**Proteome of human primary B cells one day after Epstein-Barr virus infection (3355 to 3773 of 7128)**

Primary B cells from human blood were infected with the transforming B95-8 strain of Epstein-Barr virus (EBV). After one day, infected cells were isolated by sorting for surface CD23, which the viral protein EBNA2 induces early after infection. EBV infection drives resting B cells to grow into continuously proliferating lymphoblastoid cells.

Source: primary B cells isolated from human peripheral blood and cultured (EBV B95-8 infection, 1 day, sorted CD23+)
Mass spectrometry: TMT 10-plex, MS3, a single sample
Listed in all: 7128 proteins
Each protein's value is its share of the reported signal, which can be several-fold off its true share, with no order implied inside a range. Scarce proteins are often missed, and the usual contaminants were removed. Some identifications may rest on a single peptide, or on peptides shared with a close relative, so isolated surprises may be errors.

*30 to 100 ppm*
AACS, Acetoacetyl-CoA synthetase
AAMDC, Mth938 domain-containing protein
ABCB4, Phosphatidylcholine translocator ABCB4
ABHD17A, Alpha/beta hydrolase domain-containing protein 17A
ABI2, Abl interactor 2
ACAA1, 3-ketoacyl-CoA thiolase, peroxisomal
ACSF2, Medium-chain acyl-CoA ligase ACSF2, mitochondrial
ACSL1, Long-chain-fatty-acid--CoA ligase 1
ACTR8, Actin-related protein 8
ACYP2, Acylphosphatase-2
ADAM28, Disintegrin and metalloproteinase domain-containing protein 28
AFF4, AF4/FMR2 family member 4
AGFG1, Arf-GAP domain and FG repeat-containing protein 1
AKT1, RAC-alpha serine/threonine-protein kinase
ALDH1A2, Retinal dehydrogenase 2
ALDH1B1, Aldehyde dehydrogenase X, mitochondrial
ALKBH5, RNA demethylase ALKBH5
ALOX5AP, Arachidonate 5-lipoxygenase-activating protein
ANXA1, Annexin A1
AP4E1, AP-4 complex subunit epsilon-1
AP5Z1, AP-5 complex subunit zeta-1
APOL3, Apolipoprotein L3
ARFGAP1, ADP-ribosylation factor GTPase-activating protein 1
ARFIP2, Arfaptin-2
ARHGAP12, Rho GTPase-activating protein 12
ARHGAP31, Rho GTPase-activating protein 31
ARMT1, Damage-control phosphatase ARMT1
ATF2, Cyclic AMP-dependent transcription factor ATF-2
ATL2, Atlastin-2
ATP6V0A2, V-type proton ATPase 116 kDa subunit a 2
ATP7A, Copper-transporting ATPase 1
BACH1, Transcription regulator protein BACH1
BAG5, BAG family molecular chaperone regulator 5
BCKDHA, 2-oxoisovalerate dehydrogenase subunit alpha, mitochondrial
BCS1L, Mitochondrial chaperone BCS1
BEND3, BEN domain-containing protein 3
BLOC1S6, Biogenesis of lysosome-related organelles complex 1 subunit 6
BORCS6, BLOC-1-related complex subunit 6
BPHL, Serine hydrolase BPHL
BRAP, BRCA1-associated protein
BSDC1, BSD domain-containing protein 1
C7orf25, UPF0415 protein C7orf25
CAAP1, Caspase activity and apoptosis inhibitor 1
CARD8, Caspase recruitment domain-containing protein 8
CCDC32, Coiled-coil domain-containing protein 32
CCDC82, Coiled-coil domain-containing protein 82
CCDC90B, Coiled-coil domain-containing protein 90B, mitochondrial
CCP110, Centriolar coiled-coil protein of 110 kDa
CD46, Membrane cofactor protein
CD6, T-cell differentiation antigen CD6
CD79B, B-cell antigen receptor complex-associated protein beta chain
CDC16, Cell division cycle protein 16 homolog
CDC23, Cell division cycle protein 23 homolog
CELF1, CUGBP Elav-like family member 1
CENPB, Major centromere autoantigen B
CENPF, Centromere protein F
CEP152, Centrosomal protein of 152 kDa
CETN3, Centrin-3
CHCHD4, Mitochondrial intermembrane space import and assembly protein 40
CHMP3, Charged multivesicular body protein 3
CIP2A, Protein CIP2A
CNOT11, CCR4-NOT transcription complex subunit 11
CNOT4, CCR4-NOT transcription complex subunit 4
CNOT9, CCR4-NOT transcription complex subunit 9
COA7, Cytochrome c oxidase assembly factor 7
COG5, Conserved oligomeric Golgi complex subunit 5
COPS6, COP9 signalosome complex subunit 6
COPS7A, COP9 signalosome complex subunit 7a
COQ3, Ubiquinone biosynthesis O-methyltransferase, mitochondrial
COQ8A, Atypical kinase COQ8A, mitochondrial
CPOX, Oxygen-dependent coproporphyrinogen-III oxidase, mitochondrial
CRTC3, CREB-regulated transcription coactivator 3
CSNK2A1, Casein kinase II subunit alpha
CTSA, Lysosomal protective protein
CUTC, Copper homeostasis protein cutC homolog
CWC25, Pre-mRNA-splicing factor CWC25 homolog
CXorf38, Uncharacterized protein CXorf38
CYB5A, Cytochrome b5
CYBC1, Cytochrome b-245 chaperone 1
CYLD, Ubiquitin carboxyl-terminal hydrolase CYLD
DCAF11, DDB1- and CUL4-associated factor 11
DCUN1D1, DCN1-like protein 1
DDOST, Dolichyl-diphosphooligosaccharide--protein glycosyltransferase 48 kDa subunit
DDX51, ATP-dependent RNA helicase DDX51
DDX59, Probable ATP-dependent RNA helicase DDX59
DENND1A, DENN domain-containing protein 1A
DENND1C, DENN domain-containing protein 1C
DENR, Density-regulated protein
DFFA, DNA fragmentation factor subunit alpha
DGCR8, Microprocessor complex subunit DGCR8
DGKZ, Diacylglycerol kinase zeta
DLAT, Dihydrolipoyllysine-residue acetyltransferase component of pyruvate dehydrogenase complex, mitochondrial
DMD, Dystrophin
DNAJB2, DnaJ homolog subfamily B member 2
DTYMK, Thymidylate kinase
DUS1L, tRNA-dihydrouridine(16/17) synthase [NAD(P)(+)]-like
DYNC1LI2, Cytoplasmic dynein 1 light intermediate chain 2
EIF2AK2, Interferon-induced, double-stranded RNA-activated protein kinase
EIF2AK4, eIF-2-alpha kinase GCN2
EIF3F, Eukaryotic translation initiation factor 3 subunit F
EIF3M, Eukaryotic translation initiation factor 3 subunit M
EIF4ENIF1, Eukaryotic translation initiation factor 4E transporter
ELK4, ETS domain-containing protein Elk-4
ELOVL5, Very long chain fatty acid elongase 5
EMG1, Ribosomal RNA small subunit methyltransferase NEP1
ENO2, Gamma-enolase
ERGIC1, Endoplasmic reticulum-Golgi intermediate compartment protein 1
ESYT2, Extended synaptotagmin-2
EXOSC1, Exosome complex component CSL4
EXOSC7, Exosome complex component RRP42
FAM120B, Constitutive coactivator of peroxisome proliferator-activated receptor gamma
FAM210A, Protein FAM210A
FAM50A, Protein FAM50A
FAM53B, Protein FAM53B
FBXO6, F-box only protein 6
FBXW11, F-box/WD repeat-containing protein 11
FBXW2, F-box/WD repeat-containing protein 2
FDPS, Farnesyl pyrophosphate synthase
FHOD1, FH1/FH2 domain-containing protein 1
FNDC3A, Fibronectin type-III domain-containing protein 3A
FOCAD, Focadhesin
GALK2, N-acetylgalactosamine kinase
GALNT1, Polypeptide N-acetylgalactosaminyltransferase 1
GATM, Glycine amidinotransferase, mitochondrial
GCLM, Glutamate--cysteine ligase regulatory subunit
GFM2, Ribosome-releasing factor 2, mitochondrial
GLO1, Lactoylglutathione lyase
GMPPA, Mannose-1-phosphate guanylyltransferase regulatory subunit alpha
GNG2, Guanine nucleotide-binding protein G(I)/G(S)/G(O) subunit gamma-2
GNPAT, Dihydroxyacetone phosphate acyltransferase
GNPDA1, Glucosamine-6-phosphate deaminase 1
GPALPP1, GPALPP motifs-containing protein 1
GPD1L, Glycerol-3-phosphate dehydrogenase 1-like protein
GPRIN1, G protein-regulated inducer of neurite outgrowth 1
GRAP2, GRB2-related adapter protein 2
GSTM1, Glutathione S-transferase Mu 1
GSTT1, Glutathione S-transferase theta-1
GTF2E2, Transcription initiation factor IIE subunit beta
GTF3A, Transcription factor IIIA
GTF3C3, General transcription factor 3C polypeptide 3
HARS2, Histidine--tRNA ligase, mitochondrial
HEATR3, HEAT repeat-containing protein 3
HELZ, Probable helicase with zinc finger domain
HERC2, E3 ubiquitin-protein ligase HERC2
HERC5, E3 ISG15--protein ligase HERC5
HERC6, Probable E3 ubiquitin-protein ligase HERC6
HEXB, Beta-hexosaminidase subunit beta
HIP1, Huntingtin-interacting protein 1
HMG20B, SWI/SNF-related matrix-associated actin-dependent regulator of chromatin subfamily E member 1-related
HYCC1, Hyccin
IBA57, Iron-sulfur cluster assembly factor IBA57, mitochondrial
ICE1, Little elongation complex subunit 1
ICE2, Little elongation complex subunit 2
IDE, Insulin-degrading enzyme
IFI35, Interferon-induced 35 kDa protein
IFNGR1, Interferon gamma receptor 1
IGSF8, Immunoglobulin superfamily member 8
ILVBL, 2-hydroxyacyl-CoA lyase 2
ING1, Inhibitor of growth protein 1
INTS10, Integrator complex subunit 10
INTS7, Integrator complex subunit 7
IPO11, Importin-11
IRAK1, Interleukin-1 receptor-associated kinase 1
IRF2BP2, Interferon regulatory factor 2-binding protein 2
ITPKB, Inositol-trisphosphate 3-kinase B
KANSL2, KAT8 regulatory NSL complex subunit 2
KANSL3, KAT8 regulatory NSL complex subunit 3
KIAA1191, Putative monooxygenase p33MONOX
KICS2, KICSTOR subunit 2
KIFBP, KIF-binding protein
KMT5A, N-lysine methyltransferase KMT5A
KPNA4, Importin subunit alpha-3
KRIT1, Krev interaction trapped protein 1
LCLAT1, Lysocardiolipin acyltransferase 1
LCMT1, Leucine carboxyl methyltransferase 1
LETM1, Mitochondrial proton/calcium exchanger protein
LIPE, Hormone-sensitive lipase
LMBRD2, G-protein coupled receptor-associated protein LMBRD2
LRRC58, Leucine-rich repeat-containing protein 58
LRRC8D, Volume-regulated anion channel subunit LRRC8D
LUC7L, Putative RNA-binding protein Luc7-like 1
LY9, T-lymphocyte surface antigen Ly-9
LYSMD2, LysM and putative peptidoglycan-binding domain-containing protein 2
MAEA, E3 ubiquitin-protein transferase MAEA
MAML1, Mastermind-like protein 1
MAN1A1, Mannosyl-oligosaccharide 1,2-alpha-mannosidase IA
MAP3K1, Mitogen-activated protein kinase kinase kinase 1
MAP4K5, Mitogen-activated protein kinase kinase kinase kinase 5
MAPK12, Mitogen-activated protein kinase 12
MED16, Mediator of RNA polymerase II transcription subunit 16
METTL3, N(6)-adenosine-methyltransferase catalytic subunit METTL3
MIPEP, Mitochondrial intermediate peptidase
MKRN2, E3 ubiquitin-protein ligase makorin-2
MMRN1, Multimerin-1
MNT, Max-binding protein MNT
MOSPD2, Motile sperm domain-containing protein 2
MPHOSPH10, U3 small nucleolar ribonucleoprotein protein MPP10
MPHOSPH8, M-phase phosphoprotein 8
MPST, 3-mercaptopyruvate sulfurtransferase
MRI1, Methylthioribose-1-phosphate isomerase
MRPL16, Large ribosomal subunit protein uL16m
MRPL22, Large ribosomal subunit protein uL22m
MRPL24, Large ribosomal subunit protein uL24m
MRPL32, Large ribosomal subunit protein bL32m
MRPL39, Large ribosomal subunit protein mL39
MRPL45, Large ribosomal subunit protein mL45
MRPL58, Large ribosomal subunit protein mL62
MRPS22, Small ribosomal subunit protein mS22
MRPS27, Small ribosomal subunit protein mS27
MRPS28, Small ribosomal subunit protein bS1m
MRPS34, Small ribosomal subunit protein mS34
MRPS5, Small ribosomal subunit protein uS5m
MRRF, Ribosome-recycling factor, mitochondrial
MRTFA, Myocardin-related transcription factor A
MTMR10, Myotubularin-related protein 10
MTMR3, Phosphatidylinositol-3,5-bisphosphate 3-phosphatase MTMR3
MYC, Myc proto-oncogene protein
MYO1F, Unconventional myosin-If
MYSM1, Deubiquitinase MYSM1
NAA35, N-alpha-acetyltransferase 35, NatC auxiliary subunit
NAAA, N-acylethanolamine-hydrolyzing acid amidase
NAE1, NEDD8-activating enzyme E1 regulatory subunit
NAIF1, Nuclear apoptosis-inducing factor 1
NAPRT, Nicotinate phosphoribosyltransferase
NAXD, ATP-dependent (S)-NAD(P)H-hydrate dehydratase
NDUFA9, NADH dehydrogenase [ubiquinone] 1 alpha subcomplex subunit 9, mitochondrial
NDUFAF2, NADH dehydrogenase [ubiquinone] 1 alpha subcomplex assembly factor 2
NDUFB3, NADH dehydrogenase [ubiquinone] 1 beta subcomplex subunit 3
NDUFB7, NADH dehydrogenase [ubiquinone] 1 beta subcomplex subunit 7
NEK4, Serine/threonine-protein kinase Nek4
NELFCD, Negative elongation factor C/D
NEURL4, Neuralized-like protein 4
NLRP1, NACHT, LRR and PYD domains-containing protein 1
NLRP2, NACHT, LRR and PYD domains-containing protein 2
NRBP1, Nuclear receptor-binding protein
NSA2, Ribosome biogenesis protein NSA2 homolog
NSL1, Kinetochore-associated protein NSL1 homolog
NT5C2, Cytosolic purine 5'-nucleotidase
NT5DC1, 5'-nucleotidase domain-containing protein 1
NTHL1, Endonuclease III-like protein 1
NTPCR, Cancer-related nucleoside-triphosphatase
NUBPL, Iron-sulfur cluster transfer protein NUBPL
NUP35, Nucleoporin NUP35
NUP85, Nuclear pore complex protein Nup85
OGFOD1, Prolyl 3-hydroxylase OGFOD1
OXA1L, Mitochondrial inner membrane protein OXA1L
PAAF1, Proteasomal ATPase-associated factor 1
PAF1, RNA polymerase II-associated factor 1 homolog
PAFAH1B3, Platelet-activating factor acetylhydrolase IB subunit alpha1
PAIP1, Polyadenylate-binding protein-interacting protein 1
PARP2, Poly [ADP-ribose] polymerase 2
PCBD2, Pterin-4-alpha-carbinolamine dehydratase 2
PDCD5, Programmed cell death protein 5
PDHB, Pyruvate dehydrogenase E1 component subunit beta, mitochondrial
PEF1, Peflin
PELO, Protein pelota homolog
PEX14, Peroxisomal membrane protein PEX14
PEX19, Peroxisomal biogenesis factor 19
PFDN2, Prefoldin subunit 2
PFDN5, Prefoldin subunit 5
PGM2L1, Glucose 1,6-bisphosphate synthase
PHF12, PHD finger protein 12
PHKA2, Phosphorylase b kinase regulatory subunit alpha, liver isoform
PIK3CB, Phosphatidylinositol 4,5-bisphosphate 3-kinase catalytic subunit beta isoform
PIK3CG, Phosphatidylinositol 4,5-bisphosphate 3-kinase catalytic subunit gamma isoform
PIP5K1A, Phosphatidylinositol 4-phosphate 5-kinase type-1 alpha
PKN2, Serine/threonine-protein kinase N2
PLEKHG2, Pleckstrin homology domain-containing family G member 2
PLEKHM2, Pleckstrin homology domain-containing family M member 2
PMS1, PMS1 protein homolog 1
POLA1, DNA polymerase alpha catalytic subunit
POLR1F, DNA-directed RNA polymerase I subunit RPA43
POLR2E, DNA-directed RNA polymerases I, II, and III subunit RPABC1
POLRMT, DNA-directed RNA polymerase, mitochondrial
POM121C, Nuclear envelope pore membrane protein POM 121C
PPIP5K1, Inositol hexakisphosphate and diphosphoinositol-pentakisphosphate kinase 1
PPM1F, Protein phosphatase 1F
PPP1R2, Protein phosphatase inhibitor 2
PPP2R5C, Serine/threonine-protein phosphatase 2A 56 kDa regulatory subunit gamma isoform
PPP6R2, Serine/threonine-protein phosphatase 6 regulatory subunit 2
PRDX3, Thioredoxin-dependent peroxide reductase, mitochondrial
PRKAG1, 5'-AMP-activated protein kinase subunit gamma-1
PRNP, Major prion protein
PRORP, Mitochondrial ribonuclease P catalytic subunit
PRRC1, Protein PRRC1
PSAT1, Phosphoserine aminotransferase
PSMB7, Proteasome subunit beta type-7
PSMD14, 26S proteasome non-ATPase regulatory subunit 14
PTPN22, Tyrosine-protein phosphatase non-receptor type 22
PUDP, Pseudouridine-5'-phosphatase
PURA, Transcriptional activator protein Pur-alpha
QNG1, Queuosine 5'-phosphate N-glycosylase/hydrolase
QTRT1, Queuine tRNA-ribosyltransferase catalytic subunit 1
R3HDM1, R3H domain-containing protein 1
RAB5C, Ras-related protein Rab-5C
RAB6A, Ras-related protein Rab-6A
RAC2, Ras-related C3 botulinum toxin substrate 2
RALGAPA1, Ral GTPase-activating protein subunit alpha-1
RALGAPA2, Ral GTPase-activating protein subunit alpha-2
RAPH1, Ras-associated and pleckstrin homology domains-containing protein 1
RASGRP3, Ras guanyl-releasing protein 3
RC3H1, Roquin-1
RCL1, RNA 3'-terminal phosphate cyclase-like protein
RCOR3, REST corepressor 3
RECQL5, ATP-dependent DNA helicase Q5
RER1, Protein RER1
REXO1, RNA exonuclease 1 homolog
REXO4, RNA exonuclease 4
RFC2, Replication factor C subunit 2
RGS14, Regulator of G-protein signaling 14
RIOK2, Serine/threonine-protein kinase RIO2
RMDN2, Regulator of microtubule dynamics protein 2
RMND5A, E3 ubiquitin-protein transferase RMND5A
RNF113A, E3 ubiquitin-protein ligase RNF113A
RPL11, Large ribosomal subunit protein uL5
RPP40, Ribonuclease P protein subunit p40
RPS19BP1, Active regulator of SIRT1
RPS4Y1, Small ribosomal subunit protein eS4, Y isoform 1
RPUSD4, Pseudouridylate synthase RPUSD4, mitochondrial
RRM1, Ribonucleoside-diphosphate reductase large subunit
RRP7A, Ribosomal RNA-processing protein 7 homolog A
RUFY3, Protein RUFY3
RXRB, Retinoic acid receptor RXR-beta
S100A6, Protein S100-A6
SACS, Sacsin
SAMSN1, SAM domain-containing protein SAMSN-1
SCAMP4, Secretory carrier-associated membrane protein 4
SCML2, Sex comb on midleg-like protein 2
SCO1, Protein SCO1 homolog, mitochondrial
SCRN1, Secernin-1
SDF2, Stromal cell-derived factor 2
SDHC, Succinate dehydrogenase cytochrome b560 subunit, mitochondrial
SECISBP2L, Selenocysteine insertion sequence-binding protein 2-like
SELENOF, Selenoprotein F
SELENOH, Selenoprotein H
SHC1, SHC-transforming protein 1
SHFL, Shiftless antiviral inhibitor of ribosomal frameshifting protein
SHOC2, Leucine-rich repeat protein SHOC-2
SIN3B, Paired amphipathic helix protein Sin3b
SLC1A4, Neutral amino acid transporter A
SLC25A20, Mitochondrial carnitine/acylcarnitine carrier protein
SLC4A7, Sodium bicarbonate cotransporter 3
SLC7A1, High affinity cationic amino acid transporter 1
SLIRP, SRA stem-loop-interacting RNA-binding protein, mitochondrial
SMAD2, Mothers against decapentaplegic homolog 2
SMS, Spermine synthase
SNUPN, Snurportin-1
SNX12, Sorting nexin-12
SNX30, Sorting nexin-30
SOS1, Son of sevenless homolog 1
SP140L, Nuclear body protein SP140-like protein
SPAG1, Sperm-associated antigen 1
SPTBN4, Spectrin beta chain, non-erythrocytic 4
SRA1, Steroid receptor RNA activator 1
STAU2, Double-stranded RNA-binding protein Staufen homolog 2
STK38L, Serine/threonine-protein kinase 38-like
SUPT7L, STAGA complex 65 subunit gamma
SYAP1, Synapse-associated protein 1
SYTL1, Synaptotagmin-like protein 1
SZRD1, SUZ RNA-binding domain-containing
TANGO2, Transport and Golgi organization protein 2 homolog
TARBP2, RISC-loading complex subunit TARBP2
TARS2, Threonine--tRNA ligase, mitochondrial
TBC1D17, TBC1 domain family member 17
TBL2, Transducin beta-like protein 2
TDRD3, Tudor domain-containing protein 3
TESK2, Dual specificity testis-specific protein kinase 2
TFG, Protein TFG
THAP4, Peroxynitrite isomerase THAP4
THG1L, Probable tRNA(His) guanylyltransferase
TIMM10B, Mitochondrial import inner membrane translocase subunit Tim10 B
TIPRL, TIP41-like protein
TMEM109, Voltage-gated monoatomic cation channel TMEM109
TMX1, Thioredoxin-related transmembrane protein 1
TNK2, Activated CDC42 kinase 1
TNRC6A, Trinucleotide repeat-containing gene 6A protein
TOMM34, Mitochondrial import receptor subunit TOM34
TP53RK, EKC/KEOPS complex subunit TP53RK
TRA2A, Transformer-2 protein homolog alpha
TRAF7, E3 ubiquitin-protein ligase TRAF7
TRIM24, Transcription intermediary factor 1-alpha
TRIM26, Tripartite motif-containing protein 26
TRIM34, E3 ubiquitin-protein ligase TRIM34
TRIM4, E3 ubiquitin-protein ligase TRIM4
TRIOBP, TRIO and F-actin-binding protein
TRIP4, Activating signal cointegrator 1
TSSC4, U5 small nuclear ribonucleoprotein TSSC4
TTC9C, Tetratricopeptide repeat protein 9C
U2AF2, Splicing factor U2AF 65 kDa subunit
UACA, Uveal autoantigen with coiled-coil domains and ankyrin repeats
UBA3, NEDD8-activating enzyme E1 catalytic subunit
UBE4B, Ubiquitin conjugation factor E4 B
UBQLN1, Ubiquilin-1
URB2, Unhealthy ribosome biogenesis protein 2 homolog
USP3, Ubiquitin carboxyl-terminal hydrolase 3
VIPAS39, Spermatogenesis-defective protein 39 homolog
VPS13D, Intermembrane lipid transfer protein VPS13D
VPS28, Vacuolar protein sorting-associated protein 28 homolog
VPS41, Vacuolar protein sorting-associated protein 41 homolog
VRK3, Serine/threonine-protein kinase VRK3
WDR12, Ribosome biogenesis protein WDR12
WDR18, WD repeat-containing protein 18
WDR24, GATOR2 complex protein WDR24
WDR46, WD repeat-containing protein 46
XPOT, Exportin-T
YEATS4, YEATS domain-containing protein 4
ZCCHC17, Zinc finger CCHC domain-containing protein 17
ZFAND6, AN1-type zinc finger protein 6
ZFP36L2, mRNA decay activator protein ZFP36L2
ZNF207, BUB3-interacting and GLEBS motif-containing protein ZNF207
ZNF267, Zinc finger protein 267
ZNF281, Zinc finger protein 281
ZNF296, Zinc finger protein 296
ZNF362, Zinc finger protein 362
ZNF407, Zinc finger protein 407
ZNF414, Zinc finger protein 414
ZNF654, Zinc finger protein 654
ZNHIT2, Zinc finger HIT domain-containing protein 2
ZZZ3, ZZ-type zinc finger-containing protein 3